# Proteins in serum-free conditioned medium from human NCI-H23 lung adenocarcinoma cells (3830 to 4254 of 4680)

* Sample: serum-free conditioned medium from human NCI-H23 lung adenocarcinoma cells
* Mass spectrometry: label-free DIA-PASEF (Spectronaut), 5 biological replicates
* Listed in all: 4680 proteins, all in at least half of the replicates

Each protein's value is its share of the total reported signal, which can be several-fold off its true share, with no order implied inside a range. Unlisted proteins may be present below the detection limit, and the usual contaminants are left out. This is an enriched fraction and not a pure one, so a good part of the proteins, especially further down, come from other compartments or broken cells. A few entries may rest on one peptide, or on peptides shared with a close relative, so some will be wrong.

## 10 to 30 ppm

| gene name | accession | known location |
| --- | --- | --- |
| ABHD11 | Q8NFV4 | mitochondrion |
| ACADSB | P45954 | mitochondrion |
| ACSL4 | O60488 | mitochondrion and peroxisome |
| AGAP3 | Q96P47 | cytoplasm |
| AKAP1 | Q92667 | mitochondrion |
| AKT1S1 | Q96B36 | cytoplasm and cytosol |
| ALKBH5 | Q6P6C2 | nucleus |
| ANAPC7 | Q9UJX3 | cytoplasm and cytoskeleton |
| ANTXR1 | Q9H6X2 | cell membrane and cell projection |
| ARHGAP29 | Q52LW3 |  |
| ARID2 | Q68CP9 | nucleus |
| ARNT | P27540 | nucleus |
| ASB9 | Q96DX5 | mitochondrion |
| ATE1 | O95260 | nucleus and cytoplasm |
| ATF6 | P18850 | endoplasmic reticulum and Golgi |
| ATF7 | P17544 | nucleus and nucleoplasm |
| ATR | Q13535 | nucleus and chromosome |
| B3GALT6 | Q96L58 | Golgi |
| B4GALNT1 | Q00973 | Golgi |
| BAIAP2 | Q9UQB8 | cytoplasm and membrane |
| BET1L | Q9NYM9 | Golgi |
| BMP5 | P22003 | secreted |
| BORCS6 | Q96GS4 | lysosome |
| BRD3 | Q15059 | nucleus and chromosome |
| C1QL4 | Q86Z23 | secreted |
| CA13 | Q8N1Q1 |  |
| CAMSAP2 | Q08AD1 | cytoplasm and cytoskeleton |
| CCDC47 | Q96A33 | endoplasmic reticulum and rough endoplasmic reticulum membrane |
| CCDC86 | Q9H6F5 | nucleus and chromosome |
| CD99L2 | Q8TCZ2 | cell membrane and cell junction |
| CDH6 | P55285 | cell membrane |
| CDK9 | P50750 | nucleus and cytoplasm |
| CDYL | Q9Y232 | nucleus and chromosome |
| CELSR1 | Q9NYQ6 | cell membrane |
| CELSR3 | Q9NYQ7 | cell membrane |
| CHAF1A | Q13111 | nucleus |
| CLASP2 | O75122 | cytoplasm and cytoskeleton |
| CNNM4 | Q6P4Q7 | cell membrane |
| CNOT11 | Q9UKZ1 | cytoplasm and nucleus |
| COG1 | Q8WTW3 | Golgi |
| COMMD3 | Q9UBI1 | cytoplasm and nucleus |
| COMMD9 | Q9P000 | nucleus and cytoplasmic vesicle |
| CPM | P14384 | cell membrane |
| CUEDC2 | Q9H467 | cytoplasm and nucleus |
| DAB2 | P98082 | cytoplasm and cytoplasmic vesicle |
| DCLK1 | O15075 |  |
| DDOST | P39656 | endoplasmic reticulum |
| DGUOK | Q16854 | mitochondrion |
| DNAJA3 | Q96EY1 | mitochondrion and cytoplasm |
| DNAJC1 | Q96KC8 | endoplasmic reticulum and nucleus |
| DUS3L | Q96G46 |  |
| ECE1 | P42892 | cell membrane |
| EED | O75530 | nucleus and chromosome |
| EFEMP2 | O95967 | secreted and extracellular space |
| EGLN1 | Q9GZT9 | cytoplasm and nucleus |
| EIF2D | P41214 | cytoplasm |
| ENDOD1 | O94919 | secreted |
| EPB41 | P11171 | cytoplasm and cytoskeleton |
| ERBB2 | P04626 | cell membrane and cell projection |
| FBLN5 | Q9UBX5 | secreted and extracellular space |
| FBXO6 | Q9NRD1 | cytoplasm |
| FJX1 | Q86VR8 | secreted |
| FKBP15 | Q5T1M5 | cytoplasm and cell projection |
| FLT4 | P35916 | cell membrane and cytoplasm |
| FLVCR1 | Q9Y5Y0 | cell membrane and mitochondrion |
| GAPDHS | O14556 | cytoplasm |
| GATM | P50440 | mitochondrion and cytoplasm |
| GCDH | Q92947 | mitochondrion |
| GCNT1 | Q02742 | Golgi |
| GGA3 | Q9NZ52 | Golgi and endosome membrane |
| GIGYF1 | O75420 |  |
| GNB1L | Q9BYB4 | cytoplasm and nucleus |
| GOLGA5 | Q8TBA6 | Golgi |
| GOLIM4 | O00461 | Golgi and endosome membrane |
| GPD1L | Q8N335 | cytoplasm |
| HARS2 | P49590 | mitochondrion |
| HECTD1 | Q9ULT8 |  |
| HINT3 | Q9NQE9 | cytoplasm and nucleus |
| HIP1 | O00291 | cytoplasm and nucleus |
| HMGN5 | P82970 | nucleus |
| HMMR | O75330 | cell surface and cytoplasm |
| HOMER3 | Q9NSC5 | cytoplasm and postsynaptic density |
| HSDL2 | Q6YN16 | peroxisome and mitochondrion |
| HTATIP2 | Q9BUP3 | cytoplasm |
| HTT | P42858 | cytoplasm and nucleus |
| IGFBP5 | P24593 | secreted and cytoplasm |
| IL27RA | Q6UWB1 | membrane |
| IMUP | Q9GZP8 | nucleus |
| INCENP | Q9NQS7 | nucleus and chromosome |
| ITGA1 | P56199 | membrane |
| JAG2 | Q9Y219 | membrane |
| KCMF1 | Q9P0J7 | cytoplasm and late endosome |
| KIF14 | Q15058 | nucleus and cytoplasm |
| LAMA3 | Q16787 | secreted and extracellular space |
| LGALS8 | O00214 | cytoplasmic vesicle and cytoplasm |
| LOXL1 | Q08397 | secreted and extracellular space |
| LRP11 | Q86VZ4 | membrane |
| MAD1L1 | Q9Y6D9 | nucleus and chromosome |
| MAPKAPK3 | Q16644 | nucleus and cytoplasm |
| MASP1 | P48740 | secreted |
| MCAT | Q8IVS2 | mitochondrion |
| MGAT4B | Q9UQ53 | Golgi |
| MGMT | P16455 | nucleus |
| MICAL1 | Q8TDZ2 | cytoplasm and cytoskeleton |
| MLF2 | Q15773 | cytoplasm and nucleus |
| MORF4L1 | Q9UBU8 | nucleus |
| MPI | P34949 | cytoplasm |
| MRFAP1 | Q9Y605 | nucleus and cytoplasm |
| MRGBP | Q9NV56 | nucleus |
| MRPL43 | Q8N983 | mitochondrion |
| MYO6 | Q9UM54 | Golgi and nucleus |
| NAXD | Q8IW45 | mitochondrion |
| NDUFA8 | P51970 | mitochondrion |
| NDUFV2 | P19404 | mitochondrion |
| NEMF | O60524 | cytoplasm and cytosol |
| NIBAN1 | Q9BZQ8 | cytoplasm and membrane |
| NIPSNAP3A | Q9UFN0 | cytoplasm and cytosol |
| NKRF | O15226 | nucleus and nucleolus |
| NME7 | Q9Y5B8 | cytoplasm and cytoskeleton |
| NUB1 | Q9Y5A7 | nucleus |
| NUF2 | Q9BZD4 | nucleus and chromosome |
| NUP153 | P49790 | nucleus and nuclear pore complex |
| OCLN | Q16625 | cell membrane and cell junction |
| OGFOD3 | Q6PK18 | membrane |
| PCYOX1 | Q9UHG3 | lysosome |
| PDCD11 | Q14690 | nucleus and nucleolus |
| PDCD2L | Q9BRP1 |  |
| PDXDC1 | Q6P996 |  |
| PEX5 | P50542 | cytoplasm and cytosol |
| PGRMC2 | O15173 | membrane and nucleus |
| PHF23 | Q9BUL5 | nucleus and cytoplasm |
| PICALM | Q13492 | cell membrane and membrane |
| PLSCR1 | O15162 | cell membrane and nucleus |
| PLXDC2 | Q6UX71 | membrane |
| POLR2C | P19387 | nucleus |
| POP1 | Q99575 | nucleus and nucleolus |
| PPAN | Q9NQ55 | nucleus and nucleolus |
| PPL | O60437 | cell junction and desmosome |
| PRKACB | P22694 | cytoplasm and cell membrane |
| PRPSAP1 | Q14558 |  |
| PSMB10 | P40306 | cytoplasm and nucleus |
| PTPRU | Q92729 | cell junction and cell membrane |
| RABEP2 | Q9H5N1 | cytoplasm and early endosome |
| RANBP6 | O60518 | cytoplasm and nucleus |
| RBM15 | Q96T37 | nucleus and nucleoplasm |
| RBMXL1 | Q96E39 | nucleus |
| RBP7 | Q96R05 | cytoplasm |
| RER1 | O15258 | Golgi |
| RMC1 | Q96DM3 | lysosome and late endosome membrane |
| RNASEH2A | O75792 | nucleus |
| RNF2 | Q99496 | nucleus and cytoplasm |
| RPS6KA1 | Q15418 | nucleus and cytoplasm |
| RSL24D1 | Q9UHA3 | nucleus and nucleolus |
| RTF2 | Q9BY42 | chromosome |
| RXYLT1 | Q9Y2B1 | Golgi |
| SAMHD1 | Q9Y3Z3 | nucleus and chromosome |
| SCAMP1 | O15126 | Golgi and recycling endosome membrane |
| SDE2 | Q6IQ49 | nucleus and cytoplasm |
| SDHB | P21912 | mitochondrion |
| SIRPA | P78324 | membrane |
| SLC30A1 | Q9Y6M5 | cell membrane and basolateral cell membrane |
| SLIT3 | O75094 | secreted |
| SMARCA4 | P51532 | nucleus |
| SP3 | Q02447 | nucleus and pml body |
| SP9 | P0CG40 | nucleus |
| SPATA33 | Q96N06 | cytoplasm and cytosol |
| SPIN1 | Q9Y657 | nucleus and nucleolus |
| SQOR | Q9Y6N5 | mitochondrion |
| SRGAP1 | Q7Z6B7 |  |
| SRPX2 | O60687 | secreted and cytoplasm |
| ST3GAL4 | Q11206 | Golgi and secreted |
| STAT5A/STAT5B | P42229 | cytoplasm and nucleus |
| STIM1 | Q13586 | cell membrane and endoplasmic reticulum |
| STK10 | O94804 | cell membrane |
| TBL3 | Q12788 | nucleus and nucleolus |
| TENM3 | Q9P273 | cell membrane and cell projection |
| TMED4 | Q7Z7H5 | endoplasmic reticulum |
| TRAFD1 | O14545 |  |
| TTK | P33981 |  |
| TUBB2B | Q9BVA1 | cytoplasm and cytoskeleton |
| TUBGCP3 | Q96CW5 | cytoplasm and cytoskeleton |
| UBE2L6 | O14933 |  |
| UBXN4 | Q92575 | endoplasmic reticulum and nucleus |
| USF1/USF2 | P22415 | nucleus |
| UTP18 | Q9Y5J1 | nucleus and nucleolus |
| VDAC3 | Q9Y277 | mitochondrion and membrane |
| WAPL | Q7Z5K2 | nucleus and chromosome |
| WASHC2A | Q641Q2 | early endosome membrane and cell membrane |
| WDCP | Q9H6R7 |  |
| ZC3H4 | Q9UPT8 | chromosome |
| ZNF593 | O00488 | nucleus and nucleolus |

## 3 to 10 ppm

| symbol | protein id | known location |
| --- | --- | --- |
| ACBD7 | Q8N6N7 |  |
| AFAP1L2 | Q8N4X5 | cytoplasm |
| AGR2 | O95994 | secreted and endoplasmic reticulum |
| AHCTF1 | Q8WYP5 | cytoplasm and nucleus |
| ALG13 | Q9NP73 | endoplasmic reticulum |
| ANKRD17 | O75179 | cytoplasm and nucleus |
| ANKRD50 | Q9ULJ7 | endosome |
| APPL2 | Q8NEU8 | early endosome membrane and nucleus |
| ARFGEF1 | Q9Y6D6 | cytoplasm and perinuclear region |
| ARHGEF16 | Q5VV41 | cytoplasm |
| ASPH | Q12797 | endoplasmic reticulum and sarcoplasmic reticulum membrane |
| ATP6V0A1 | Q93050 | cytoplasmic vesicle and clathrin-coated vesicle membrane |
| AURKB | Q96GD4 | nucleus and chromosome |
| AURKC | Q9UQB9 | nucleus and chromosome |
| B3GNT3 | Q9Y2A9 | Golgi |
| BAG2 | O95816 |  |
| BARGIN | Q6ZT62 | cell membrane and cytoplasm |
| BCL9 | O00512 | nucleus |
| BID | P55957 | cytoplasm and mitochondrion |
| BIRC6 | Q9NR09 | Golgi and endosome |
| BRAT1 | Q6PJG6 | nucleus and cytoplasm |
| C19orf25 | Q9UFG5 |  |
| C1orf50 | Q9BV19 |  |
| CASP6 | P55212 | cytoplasm and nucleus |
| CASP7 | P55210 | cytoplasm and cytosol |
| CC2D1A | Q6P1N0 | cytoplasm and nucleus |
| CCDC80 | Q76M96 | secreted and extracellular space |
| CCDC88A | Q3V6T2 | cell membrane and cytoplasm |
| CCNDBP1 | O95273 | cytoplasm and nucleus |
| CDC16 | Q13042 | cytoplasm and cytoskeleton |
| CDCA5 | Q96FF9 | nucleus and chromosome |
| CDKN2AIP | Q9NXV6 | nucleus and nucleoplasm |
| CENPC | Q03188 | nucleus and chromosome |
| CEP41 | Q9BYV8 | cytoplasm and cytoskeleton |
| CEP97 | Q8IW35 | cytoplasm and cytoskeleton |
| CFAP36 | Q96G28 | nucleus and cytoplasm |
| CHD8 | Q9HCK8 | nucleus |
| CHP1 | Q99653 | nucleus and cytoplasm |
| CLMN | Q96JQ2 | membrane |
| CLPB | Q9H078 | mitochondrion |
| CLPX | O76031 | mitochondrion |
| COIL | P38432 | nucleus and cajal body |
| COL4A2 | P08572 | secreted and extracellular space |
| COMT | P21964 | cytoplasm and cell membrane |
| CREB3L4 | Q8TEY5 | endoplasmic reticulum and Golgi |
| CRMP1 | Q14194 | cytoplasm and cytoskeleton |
| CROCC | Q5TZA2 | cytoplasm and cytoskeleton |
| CSNK1G1 | Q9HCP0 | cytoplasm |
| CTU2 | Q2VPK5 | cytoplasm |
| CUSTOS | Q96C57 | nucleus |
| DCAF6 | Q58WW2 | nucleus |
| DCBLD1 | Q8N8Z6 | membrane |
| DCP1B | Q8IZD4 | cytoplasm and nucleus |
| DCTN5 | Q9BTE1 | cytoplasm and cytoskeleton |
| DHRS7 | Q9Y394 | endoplasmic reticulum |
| DHX38 | Q92620 | nucleus |
| DIAPH2 | O60879 | cytoplasm and cytosol |
| DPH3 | Q96FX2 | cytoplasm and nucleus |
| DPYSL5 | Q9BPU6 | cytoplasm |
| EDC3 | Q96F86 | cytoplasm and p-body |
| EFNB2 | P52799 | cell membrane and cell junction |
| EML3 | Q32P44 | cytoplasm and cytoskeleton |
| EPHX2 | P34913 | cytoplasm and peroxisome |
| EPPK1 | P58107 | cytoplasm and cytoskeleton |
| EXOC3 | O60645 | cytoplasm and perinuclear region |
| EXOC4 | Q96A65 | midbody and midbody ring |
| EXOC5 | O00471 | cytoplasm and midbody |
| FHIP2A | Q5W0V3 |  |
| FHIT | P49789 | cytoplasm and mitochondrion |
| FN3K | Q9H479 |  |
| FNBP1L | Q5T0N5 | cytoplasm and cytoskeleton |
| FOSL2 | P15408 | nucleus |
| FRG1 | Q14331 | nucleus and cajal body |
| FRYL | O94915 |  |
| GALNT16 | Q8N428 | Golgi |
| GCNT3 | O95395 | Golgi |
| GJC1 | P36383 | cell membrane and cell junction |
| GOLGA4 | Q13439 | cytoplasm and Golgi |
| GPC2 | Q8N158 | cell membrane and secreted |
| GTSE1 | Q9NYZ3 | cytoplasm and cytoskeleton |
| HDHD3 | Q9BSH5 |  |
| HGD | Q93099 |  |
| HM13 | Q8TCT9 | endoplasmic reticulum and membrane |
| HS6ST2 | Q96MM7 | membrane |
| IDH3G | P51553 | mitochondrion |
| IGF2BP2 | Q9Y6M1 | nucleus and cytoplasm |
| INAFM1 | C9JVW0 | membrane |
| INF2 | Q27J81 | cytoplasm and perinuclear region |
| INTS14 | Q96SY0 | nucleus |
| INTS7 | Q9NVH2 | nucleus and chromosome |
| IPO8 | O15397 | cytoplasm and nucleus |
| IQGAP3 | Q86VI3 |  |
| ISCA1 | Q9BUE6 | mitochondrion |
| ITGB4 | P16144 | cell membrane and cell junction |
| JUNB | P17275 | nucleus |
| KAT7 | O95251 | nucleus and chromosome |
| KIDINS220 | Q9ULH0 | membrane and late endosome |
| KIF13A | Q9H1H9 | cytoplasm and cytoskeleton |
| KIF15 | Q9NS87 | cytoplasm and cytoskeleton |
| KIF4B | Q2VIQ3 | nucleus and cytoplasm |
| KPTN | Q9Y664 | lysosome and cell projection |
| LAMB3 | Q13751 | secreted and extracellular space |
| LARS2 | Q15031 | mitochondrion |
| LIMD1 | Q9UGP4 | cytoplasm and nucleus |
| LNPEP | Q9UIQ6 | cell membrane and secreted |
| LNPK | Q9C0E8 | endoplasmic reticulum |
| LRWD1 | Q9UFC0 | nucleus and chromosome |
| LTN1 | O94822 | cytoplasm and cytosol |
| LTV1 | Q96GA3 | cytoplasm |
| MAL2 | Q969L2 | cell membrane and apical cell membrane |
| MAP1A | P78559 | cytoplasm and cytoskeleton |
| MATN2 | O00339 | secreted |
| MBP | P02686 | myelin membrane and nucleus |
| MED9 | Q9NWA0 | nucleus |
| MEGF8 | Q7Z7M0 | membrane |
| MFF | Q9GZY8 | mitochondrion and peroxisome |
| MICALL2 | Q8IY33 | cell membrane and cell junction |
| MRPL39 | Q9NYK5 | mitochondrion |
| MRPL4 | Q9BYD3 | mitochondrion |
| MRPS11 | P82912 | mitochondrion |
| MRPS22 | P82650 | mitochondrion |
| MRPS27 | Q92552 | cytoplasm and mitochondrion |
| MRPS28 | Q9Y2Q9 | mitochondrion |
| MRPS31 | Q92665 | mitochondrion |
| MRTFB | Q9ULH7 | nucleus |
| MTMR6 | Q9Y217 | cytoplasm and endoplasmic reticulum |
| MTMR9 | Q96QG7 | cytoplasm and cell projection |
| MVK | Q03426 | cytoplasm and peroxisome |
| MYO18A | Q92614 | Golgi and cytoplasm |
| MYO1E | Q12965 | cytoplasm and cytoskeleton |
| NAA30 | Q147X3 | cytoplasm and nucleus |
| NACC1 | Q96RE7 | nucleus and cytoplasm |
| NARS2 | Q96I59 | mitochondrion |
| NCDN | Q9UBB6 | cytoplasm and cytosol |
| NDFIP1 | Q9BT67 | endosome membrane and Golgi |
| NDST1 | P52848 | Golgi |
| NEDD1 | Q8NHV4 | cytoplasm and cytoskeleton |
| NEGR1 | Q7Z3B1 | cell membrane |
| NFIC | P08651 | nucleus |
| NGDN | Q8NEJ9 | nucleus and nucleolus |
| NHLRC3 | Q5JS37 | secreted |
| NHSL3 | Q9P206 |  |
| NOC2L | Q9Y3T9 | nucleus and nucleoplasm |
| NSRP1 | Q9H0G5 | nucleus |
| NT5DC3 | Q86UY8 |  |
| NTPCR | Q9BSD7 |  |
| OAS3 | Q9Y6K5 | cytoplasm and nucleus |
| OSBPL9 | Q96SU4 | late endosome membrane and Golgi |
| OXSM | Q9NWU1 | mitochondrion |
| PACS1 | Q6VY07 | Golgi |
| PAG1 | Q9NWQ8 | cell membrane |
| PALMD | Q9NP74 | cytoplasm and cell projection |
| PARD3 | Q8TEW0 | cytoplasm and endomembrane system |
| PC | P11498 | mitochondrion |
| PCYT2 | Q99447 |  |
| PHRF1 | Q9P1Y6 |  |
| PIP4K2C | Q8TBX8 | endoplasmic reticulum and cytoplasm |
| PLEKHA5 | Q9HAU0 | cytoplasm |
| PLEKHF1 | Q96S99 | nucleus and cytoplasm |
| POLG2 | Q9UHN1 | mitochondrion |
| POLR2I | P36954 | nucleus and nucleolus |
| POLR2J/POLR2J2/POLR2J3 | P52435 | nucleus |
| PPIL2 | Q13356 | nucleus |
| PPM1E | Q8WY54 | nucleus and cytoplasm |
| PPP1R12C | Q9BZL4 | cytoplasm and cytoskeleton |
| PPP2R5A | Q15172 | cytoplasm and nucleus |
| PPP4R1 | Q8TF05 |  |
| PRKRIP1 | Q9H875 | nucleus and nucleolus |
| PSMB11 | A5LHX3 | cytoplasm and nucleus |
| RAB23 | Q9ULC3 | cell membrane and cytoplasm |
| RABGAP1 | Q9Y3P9 | cytoplasm and cytosol |
| RABGAP1L | Q5R372 | cytoplasmic vesicle and early endosome |
| RAPGEF6 | Q8TEU7 | cytoplasm and cell membrane |
| RBM34 | P42696 | nucleus and nucleolus |
| RECK | O95980 | cell membrane |
| RFC5 | P40937 | nucleus |
| RHOF | Q9HBH0 | cell membrane and cytoplasm |
| RING1 | Q06587 | nucleus |
| RNF169 | Q8NCN4 | chromosome and nucleus |
| RPAP1 | Q9BWH6 | nucleus |
| RTN1 | Q16799 | endoplasmic reticulum and Golgi |
| SBNO1/SBNO2 | A3KN83 | nucleus |
| SCAF1 | Q9H7N4 | nucleus |
| SCLY | Q96I15 | cytoplasm and cytosol |
| SEC24D | O94855 | cytoplasmic vesicle and copii-coated vesicle membrane |
| SEC63 | Q9UGP8 | endoplasmic reticulum |
| SEMA4D | Q92854 | cell membrane |
| SLC44A2 | Q8IWA5 | cell membrane and mitochondrion |
| SLC7A6OS | Q96CW6 | cytoplasm and nucleus |
| SLX9 | Q9NSI2 | nucleus and nucleolus |
| SMTN | P53814 | cytoplasm and cytoskeleton |
| SNX17 | Q15036 | cytoplasm and early endosome |
| SP1 | P08047 | nucleus and cytoplasm |
| SPART | Q8N0X7 | cytoplasm and midbody |
| SPAST | Q9UBP0 | membrane and endoplasmic reticulum |
| SPATS2 | Q86XZ4 | cytoplasm |
| ST3GAL2 | Q16842 | Golgi and secreted |
| ST8SIA4 | Q92187 | Golgi and secreted |
| STARD10 | Q9Y365 | cell projection and cilium |
| STEAP4 | Q687X5 | cell membrane and Golgi |
| TACC1 | O75410 | cytoplasm and nucleus |
| TAF6L | Q9Y6J9 | nucleus |
| TATDN3 | Q17R31 | nucleus |
| TBC1D10B | Q4KMP7 | cytoplasm and cell membrane |
| TBL2 | Q9Y4P3 |  |
| TCF20 | Q9UGU0 | nucleus |
| TDRKH | Q9Y2W6 | cytoplasm and mitochondrion |
| TIMMDC1 | Q9NPL8 | mitochondrion |
| TIPIN | Q9BVW5 | cytoplasm and nucleus |
| TLE1 | Q04724 | nucleus |
| TLE3 | Q04726 | nucleus |
| TNXB | P22105 | secreted and extracellular space |
| TOMM20 | Q15388 | mitochondrion |
| TOR3A | Q9H497 | cytoplasm and endoplasmic reticulum |
| TRIM21 | P19474 | cytoplasm and cytoplasmic vesicle |
| TRIM47 | Q96LD4 | cytoplasm and nucleus |
| TRIO | O75962 | cytoplasm and cell projection |
| TRIP13 | Q15645 |  |
| TSC2 | P49815 | lysosome and cytoplasm |
| UQCRC2 | P22695 | mitochondrion |
| USP36 | Q9P275 | nucleus and nucleolus |
| USP4 | Q13107 | cytoplasm and nucleus |
| UXT | Q9UBK9 | cytoplasm and nucleus |
| VDAC2 | P45880 | mitochondrion and membrane |
| VPS11 | Q9H270 | endosome and late endosome membrane |
| VPS33B | Q9H267 | late endosome membrane and lysosome |
| WARS2 | Q9UGM6 | mitochondrion |
| WDR46 | O15213 | nucleus and nucleolus |
| WWTR1 | Q9GZV5 | nucleus and cytoplasm |
| ZC3H13 | Q5T200 | nucleus and nucleoplasm |
| ZMYM4 | Q5VZL5 |  |
| ZNF598 | Q86UK7 | cytoplasm and cytosol |
| ZNF609 | O15014 | nucleus |
| ZNHIT6 | Q9NWK9 |  |